Colon fatty acids in Pirc rats fed free EPA versus control diet

Male F344 Pirc rats, an Apc-mutant model of familial adenomatous polyposis, were fed either a control AIN-93G diet or the same diet containing 2% eicosapentaenoic acid (EPA) as the free fatty acid for 20 weeks. Fatty acids were measured in full-thickness normal colon taken next to tumours. EPA is an omega-3 fatty acid that competes with the omega-6 arachidonic acid for incorporation and for eicosanoid-forming enzymes.

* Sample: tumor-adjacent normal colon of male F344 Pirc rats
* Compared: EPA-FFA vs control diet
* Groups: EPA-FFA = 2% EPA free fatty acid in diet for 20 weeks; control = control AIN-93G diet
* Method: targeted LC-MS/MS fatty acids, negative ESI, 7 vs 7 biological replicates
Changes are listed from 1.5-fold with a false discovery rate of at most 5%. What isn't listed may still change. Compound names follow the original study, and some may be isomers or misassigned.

Of 28 compounds tested, 4 were higher and 6 lower in “EPA-FFA” than in “control”.

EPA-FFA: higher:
* EPA; 5.1×, 7/7 agree, q=2e-06
* Docosapentaenoic acid; 3.8×, 7/7 agree, q=1e-05
* Palmitoleic acid; 3.7×, 7/7 agree, q=0.006
* Myristic acid; 3×, 7/7 agree, q=0.001

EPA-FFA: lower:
* FA 22:4; 5.2×, 7/7 agree, q=5e-05
* Dihomo-gamma-linolenic acid; 3.1×, 6/6 agree, q=0.01
* FA 22:3; 2.8×, 7/7 agree, q=4e-05
* FA 20:2; 2.6×, 7/7 agree, q=0.0007
* FA 22:2; 2.5×, 7/7 agree, q=5e-05
* Arachidonic acid; 1.6×, 7/7 agree, q=0.03

EPA and n-3 docosapentaenoic acid, its elongation product, go up, while the n-6 acids FA 22:4, dihomo-gamma-linolenic acid and arachidonic acid go down. This swap of omega-6 for omega-3 long-chain fatty acids is the expected effect of feeding EPA. Palmitoleic and myristic acids also rise.